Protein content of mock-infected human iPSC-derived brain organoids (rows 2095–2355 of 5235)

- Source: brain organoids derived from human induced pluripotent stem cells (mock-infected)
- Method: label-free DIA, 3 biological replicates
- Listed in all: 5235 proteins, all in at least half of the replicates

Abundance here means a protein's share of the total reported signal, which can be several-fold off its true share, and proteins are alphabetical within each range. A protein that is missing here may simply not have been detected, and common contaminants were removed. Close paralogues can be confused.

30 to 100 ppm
- AAK1
- AAR2
- ACOT13
- ACSL4
- ACTMAP
- ADAM10
- AGFG1
- AHCYL2
- AIDA
- AIP
- APP
- ARHGAP1
- ARSB
- ASPH
- ASPSCR1
- ATAD1
- ATM
- ATP1A2
- ATP6V0A1
- ATP6V1D
- BABAM2
- BCL7C
- BPNT1
- BROX
- BTF3
- C11orf68
- CALB1
- CARS1
- CARS2
- CBX8
- CCDC50
- CCDC9
- CD276
- CDC40
- CDH4
- CDK5
- CDS2
- CELSR2
- CEP41
- CHERP
- CHID1
- COL6A1
- COLGALT2
- COPZ1
- CORO1A
- CORO7
- CPNE2
- CRAT
- CRB2
- CRYL1
- DACH1
- DBT
- DCPS
- DCTN6
- DHX29
- DIAPH1
- DMAP1
- DNM1
- DPM1
- DRAP1
- DTNA
- DUT
- ECPAS
- EDEM3
- EEA1
- ELMOD2
- ELP2
- EMC3
- EPB41L1
- EPDR1
- EPHX1
- ERGIC3
- ERLEC1
- EXOC4
- EXOSC4
- EXOSC8
- EXOSC9
- FAF1
- FAF2
- FAH
- FAM50A
- FANCD2
- FARP1
- FKBP15
- FLNC
- FNDC3A
- FSD1
- FSTL1
- GAN
- GAR1
- GATM
- GBF1
- GDAP1
- GHITM
- GLMN
- GM2A
- GMPR
- GOLGA7
- GOSR2
- GPHN
- GRK2
- GTF2F1
- GTF2F2
- GUK1
- HARS2
- HSPA13
- HSPA4L
- IFT27
- IGFBP2
- IRF3
- ITGA6
- ITPA
- JADE3
- KDSR
- L1CAM
- LAMB1
- LAMTOR4
- LMTK3
- LNPK
- LYPLAL1
- MACROD1
- MAOA
- MAPK8
- MARK3
- ME3
- MEAK7
- MECP2
- METTL16
- MIA3
- MOB4
- MPG
- MRPL4
- MRPS9
- MSMO1
- MTCL3
- MTREX
- MYO5A
- NAA10
- NAA40
- NCBP2
- NDRG2
- NDUFB3
- NDUFB5
- NDUFS5
- NFIA
- NISCH
- NLGN2
- NRF1
- NSUN2
- NUP58
- OARD1
- OCRL
- OPA1
- PAIP1
- PAK4
- PANK4
- PBRM1
- PCBD1
- PCDH7
- PCYT2
- PDE4DIP
- PEX11B
- PGAP1
- PHF20L1
- PHKG2
- PHYKPL
- PIGK
- PITHD1
- PITRM1
- PLOD3
- POLDIP3
- POLR1A
- POLR2A
- PPA2
- PPID
- PPOX
- PPP2R5C
- PPP2R5E
- PTK2
- PTP4A2
- PTPN23
- PUM1
- PYCR2
- QTRT2
- RAB9A
- RALGAPB
- RAP1GDS1
- RAP2B
- REEP5
- REPIN1
- RHOT2
- RNF2
- RNMT
- ROCK2
- RTCA
- RTF1
- RTL8C
- S100A8
- SART1
- SCAMP3
- SCD
- SDF2
- SEC11A
- SEC23B
- SEC24B
- SEC24D
- SELENON
- SGPL1
- SGSH
- SIAE
- SIN3A
- SLC25A12
- SLC25A24
- SLC44A2
- SLC4A8
- SMARCC1
- SMARCE1
- SMU1
- SORD
- SPAST
- SRCAP
- SRM
- SRPK2
- SRSF12
- STK26
- STON1
- SULF2
- SUN1
- SUPT4H1
- TAB1
- TATDN1
- TBC1D10A
- TCEAL3
- TEX264
- TFRC
- TIMM44
- TJP1
- TMED8
- TMEM30A
- TMEM68
- TMX4
- TOMM20
- TRAPPC11
- TRAPPC3
- TUSC3
- TXLNA
- TXLNG
- UBR5
- UQCR10
- VPS16
- VPS33A
- VPS51
- WASL
- WBP2
- WDR19
- YY1
- ZFYVE16
- ZMPSTE24
- ZMYM4
- ZNF292
- ZYG11B